## IST1 homolog (Ist1), Mus musculus (entries 1 to 184 of 369)

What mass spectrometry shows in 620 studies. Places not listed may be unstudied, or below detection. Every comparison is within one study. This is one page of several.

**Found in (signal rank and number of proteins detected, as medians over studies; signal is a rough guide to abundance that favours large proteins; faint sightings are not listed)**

  primary neurons  no. 410 of 9200 (1 study)
  mini-oocytes  no. 640 of 6000 (1 study)
  kidney glomerulus  no. 1000 of 8800 (1 study)
  cultured microglia  no. 940 of 7000 (1 study)
  urine  no. 410 of 1300 (2 studies, 380 to 430)
  intestinal crypts  no. 760 of 4100 (1 study)
  embryo head  no. 1100 of 7400 (1 study)
  neural stem cells  no. 1000 of 6200 (2 studies, 790 to 1200)
  pancreatic cancer organoids  no. 930 of 5100 (1 study)
  germinal vesicle oocytes  no. 800 of 3800 (2 studies, 670 to 930)
  peripheral nerve  no. 710 of 2900 (1 study)
  late 1-cell embryo  no. 1000 of 5200 (2 studies, 900 to 1100)
  granulosa cells  no. 790 of 3200 (1 study)
  colon epithelium (Mus musculus with Citrobacter rodentium)  no. 1100 of 6300 (1 study)
  MII oocytes  no. 1000 of 5200 (3 studies, 960 to 1000)
  late 2-cell embryo  no. 1000 of 5200 (2 studies, 820 to 1200)
  saliva  no. 740 of 2700 (1 study)
  peritoneal macrophages  no. 1200 of 6800 (1 study)
  type II pneumocytes  no. 600 of 1600 (1 study)
  morula  no. 850 of 3300 (3 studies, 700 to 1000)
  oocytes  no. 790 of 2800 (6 studies, 420 to 1000)
  tear fluid  no. 540 of 1300 (2 studies, 490 to 590)
  full-grown oocytes  no. 850 of 3200 (2 studies, 470 to 1200)
  glomeruli  no. 1500 of 9700 (1 study)
  neocortex  no. 1100 of 5100 (1 study)
  B cells  no. 1200 of 6000 (3 studies, 1200 to 2900)
  paw skin  no. 1400 of 6900 (2 studies, 1300 to 1400)
  pluripotent stem cells  no. 1400 of 7000 (1 study)
  spermatocytes  no. 1400 of 7000 (1 study)
  marginal zone B cells  no. 1200 of 4900 (1 study)
  splenic marginal zone B cells  no. 1200 of 4900 (1 study)
  B16 cells  no. 1300 of 5600 (1 study)
  spinal cord macrophages  no. 1600 of 8400 (1 study)
  lung neutrophils  no. 1100 of 4000 (2 studies, 920 to 1200)
  reticulocytes  no. 770 of 2000 (1 study)
  anterior presomitic mesoderm  no. 1500 of 7500 (1 study)
  splenic red pulp macrophages  no. 1400 of 6400 (1 study)
  gastric epithelial cells  no. 1200 of 4400 (1 study)
  jejunum  no. 1300 of 5400 (3 studies, 1300 to 1900)
  stomach  no. 1600 of 7700 (3 studies, 1500 to 1700)
  hematopoietic progenitor cells  no. 1500 of 6600 (1 study)
  intestinal organoids  no. 1300 of 5300 (2 studies, 990 to 1700)
  pancreatic cancer cells  no. 1600 of 7100 (1 study)
  posterior presomitic mesoderm  no. 1600 of 7400 (1 study)
  tenocytes  no. 1500 of 6200 (1 study)
  NSC-34 cells  no. 1500 of 6300 (1 study)
  spinal cord stem cell cultures  no. 1300 of 4900 (1 study)
  bone marrow-derived macrophages  no. 1500 of 6100 (9 studies, middle half 1300 to 1900)
  hepatoma cells  no. 1800 of 8600 (1 study)
  liver sinusoidal endothelial cells  no. 1500 of 6500 (1 study)
  8-cell embryo  no. 830 of 1900 (4 studies, 660 to 1200)
  prostate  no. 1100 of 3100 (2 studies, 970 to 1200)
  blood myeloid cells  no. 1500 of 6000 (1 study)
  lens fiber cells  no. 940 of 2300 (1 study)
  induced regulatory T cells  no. 1200 of 3800 (1 study)
  small intestine  no. 1600 of 6000 (2 studies, 980 to 2100)
  BMA3.1A7 cells  no. 1500 of 5500 (1 study)
  pancreas  no. 1700 of 7400 (2 studies, 1600 to 1800)
  spleen B cells  no. 1600 of 5900 (2 studies, 1400 to 1700)
  4-cell embryo  no. 920 of 2000 (3 studies, 740 to 1200)
  sciatic nerve  no. 1500 of 5500 (6 studies, 850 to 2900)
  intestinal epithelial cells  no. 1700 of 7300 (1 study)
  intestine  no. 1800 of 7600 (3 studies, 1300 to 2000)
  bone marrow-derived dendritic cells (Mus musculus with Murine coronavirus)  no. 1000 of 2600 (1 study)
  prefrontal cortex  no. 1600 of 5600 (4 studies, 1300 to 1700)
  C2C12 cells  no. 1600 of 6100 (2 studies)
  preosteoclasts  no. 1500 of 5600 (1 study)
  kidney  no. 1600 of 5700 (21 studies, middle half 1500 to 1900)
  lung  no. 1600 of 5800 (17 studies, middle half 1400 to 2000)
  large intestine  no. 1800 of 7300 (1 study)
  inhibitory forebrain neurons  no. 1300 of 3800 (1 study)
  tail tendon  no. 1000 of 2300 (1 study)
  subcutaneous adipose tissue  no. 2000 of 8700 (1 study)
  oocytes and preimplantation embryos  no. 1100 of 2600 (1 study)
  colon (Mus musculus with Citrobacter rodentium)  no. 1500 of 4700 (1 study)
  colon epithelial cells  no. 1500 of 4700 (5 studies, 1200 to 1500)
  cultured hippocampal neurons  no. 1400 of 4400 (1 study)
  leukemia stem cells  no. 1700 of 6100 (2 studies, 1400 to 2000)
  cortical astrocytes  no. 1700 of 6500 (1 study)
  bone marrow  no. 1700 of 6200 (3 studies, 760 to 2200)
  LLC cells  no. 1600 of 5500 (1 study)
  spinal cord neural stem cells  no. 1600 of 5400 (1 study)
  Neuro-2a cells  no. 1800 of 6900 (3 studies, 1800 to 2200)
  J774A.1 cells  no. 1700 of 5900 (1 study)
  skin  no. 1600 of 5400 (2 studies, 1500 to 1700)
  hippocampal neurons  no. 1800 of 7300 (2 studies, 1600 to 2100)
  GT1-7 cells  no. 1300 of 3700 (1 study)
  testis  no. 1800 of 6600 (6 studies, 1200 to 2000)
  visceral adipose tissue  no. 2000 of 8700 (1 study)
  blastocyst  no. 1500 of 4400 (3 studies, 1300 to 1700)
  spleen  no. 1800 of 6600 (11 studies, middle half 1700 to 2000)
  fibroblasts  no. 2000 of 7900 (1 study)
  small cell lung cancer cells  no. 1700 of 5700 (1 study)
  spermatogonia  no. 1700 of 5900 (2 studies, 1300 to 2100)
  embryo  no. 1600 of 5400 (2 studies, 1300 to 2000)
  immortalized bone marrow-derived macrophages  no. 1400 of 3900 (4 studies, 1300 to 1800)
  somites  no. 1900 of 7500 (1 study)
  glomerulus  no. 1500 of 4200 (5 studies, 810 to 2400)
  submandibular gland  no. 1400 of 3900 (1 study)
  Pfa1 cells  no. 1400 of 4100 (1 study)
  bone marrow monocytes  no. 1500 of 4100 (1 study)
  aorta  no. 1400 of 4000 (4 studies, 200 to 2200)
  MutuDC cells  no. 1800 of 6400 (1 study)
  ileum  no. 1800 of 6100 (1 study)
  peritoneal exudate cells  no. 1600 of 4700 (1 study)
  MPC3 cells  no. 1200 of 2500 (1 study)
  small intestine epithelium  no. 1500 of 4200 (2 studies, 1200 to 1800)
  Paneth cells  no. 1600 of 4600 (1 study)
  activated B cells  no. 2100 of 7800 (2 studies, 1600 to 2500)
  lens  no. 1300 of 3100 (2 studies, 1200 to 1400)
  distal colon  no. 1800 of 6000 (1 study)
  preMegE bone marrow progenitors  no. 1500 of 4200 (1 study)
  gonadal white adipocytes  no. 2100 of 7600 (1 study)
  peritoneal mast cells  no. 1600 of 4700 (1 study)
  Paneth cells (Mus musculus with Salmonella enterica)  no. 1600 of 4600 (1 study)
  liver-recruited macrophages  no. 1600 of 4600 (1 study)
  proximal colon  no. 1800 of 5900 (1 study)
  olfactory bulb  no. 1700 of 5200 (2 studies, 1100 to 2300)
  embryonic cerebral cortex  no. 1900 of 6200 (2 studies, 1700 to 2100)
  cortical neurons  no. 1700 of 5200 (8 studies, middle half 1200 to 1900)
  sublingual gland  no. 1500 of 3900 (1 study)
  neural retina  no. 1900 of 6200 (2 studies)
  pancreatic epithelial cells  no. 1800 of 5400 (1 study)
  microglia  no. 1900 of 6100 (8 studies, middle half 1600 to 2300)
  metaphase II oocytes  no. 980 of 1600 (1 study)
  kidney tubules  no. 1900 of 6100 (2 studies)
  podocytes  no. 1800 of 5500 (2 studies, 1200 to 2500)
  dentate gyrus  no. 1700 of 4700 (1 study)
  thoracic aorta  no. 2200 of 7900 (1 study)
  BV-2 cells  no. 2100 of 7100 (2 studies, 1400 to 2700)
  gastrocnemius muscle  no. 1700 of 4700 (2 studies, 1300 to 2000)
  B16-F10 cells  no. 2100 of 7400 (1 study)
  bone marrow-derived dendritic cells  no. 1300 of 2900 (2 studies, 1100 to 1600)
  CD4+ T cells  no. 2000 of 6600 (8 studies, middle half 1400 to 2400)
  RAW264.7 cells  no. 1800 of 5100 (4 studies, 930 to 2300)
  2-cell embryo  no. 1100 of 1800 (2 studies, 900 to 1200)
  blood progenitor cells  no. 2300 of 8300 (1 study)
  mIMCD-3 cells  no. 1800 of 5100 (2 studies, 1200 to 2400)
  preCFU-E bone marrow progenitors  no. 1700 of 4400 (1 study)
  circle of Willis  no. 1600 of 4000 (1 study)
  ovary  no. 2100 of 6900 (2 studies, 2000 to 2200)
  hypothalamus  no. 2000 of 6000 (5 studies, 1400 to 2700)
  alveolar type 2 cells  no. 1600 of 3700 (1 study)
  glomerular endothelial cells  no. 1600 of 4000 (1 study)
  forebrain  no. 2200 of 7600 (1 study)
  bone marrow neutrophils  no. 1600 of 4000 (3 studies, 970 to 2100)
  AML12 cells  no. 1600 of 4100 (3 studies, 1300 to 2200)
  Hoxb8-derived macrophages  no. 1800 of 5100 (2 studies, 1500 to 2200)
  lung fibroblasts  no. 2200 of 7100 (1 study)
  macrophages  no. 1900 of 5500 (2 studies, 720 to 3100)
  hippocampus  no. 1800 of 4800 (31 studies, middle half 1500 to 2300)
  Hoxb8-derived neutrophils  no. 1600 of 3900 (1 study)
  mesangial cells  no. 1500 of 3500 (1 study)
  colon  no. 1500 of 3400 (11 studies, middle half 1100 to 1600)
  cecum  no. 1700 of 4200 (1 study)
  thalamus  no. 2500 of 8800 (1 study)
  gonadal adipose tissue  no. 2100 of 6400 (1 study)
  neuroblastoma tumor  no. 2400 of 8200 (2 studies, 2000 to 2900)
  bone marrow pro/pre-B cells  no. 1700 of 4200 (1 study)
  natural killer cells  no. 1800 of 4600 (2 studies)
  striatum  no. 2000 of 5700 (7 studies, 1000 to 2800)
  1-cell embryo  no. 1200 of 2000 (2 studies, 950 to 1400)
  cortical neurons (Mus musculus with West Nile virus)  no. 1900 of 4800 (1 study)
  LM3 cells  no. 2000 of 5800 (1 study)
  brain  no. 2000 of 5800 (33 studies, middle half 1700 to 2600)
  skin fibroblasts  no. 2000 of 5400 (1 study)
  thymus  no. 2400 of 7800 (3 studies, 1900 to 3100)
  cortex  no. 2000 of 5400 (2 studies, 1400 to 2600)
  N9 microglia  no. 2200 of 6300 (1 study)
  embryonic fibroblasts  no. 1900 of 5000 (25 studies, middle half 1500 to 2300)
  CD8+ T cells  no. 2200 of 6700 (12 studies, middle half 1800 to 2800)
  brain endothelial cells  no. 1900 of 4900 (4 studies, 780 to 2100)
  muscle  no. 1600 of 3500 (2 studies, 1300 to 2000)
  CLU177 cells  no. 1800 of 4100 (1 study)
  cortical thymic epithelial cells  no. 1500 of 2900 (1 study)
  liver  no. 2000 of 5300 (66 studies, middle half 1700 to 2400)
  cerebellum  no. 2200 of 6000 (7 studies, 1400 to 3300)
  sperm  no. 1700 of 3800 (2 studies)
  hepatocytes  no. 1900 of 4900 (4 studies, 1200 to 2400)
  retinal progenitor cells  no. 1900 of 4700 (1 study)
  IMG microglial cells  no. 2500 of 7700 (2 studies, 2200 to 2700)
  bone marrow inflammatory monocytes  no. 2300 of 6700 (1 study)
  T cells  no. 2200 of 6100 (3 studies, 1500 to 2500)
  round spermatids  no. 2200 of 6100 (2 studies, 2100 to 2300)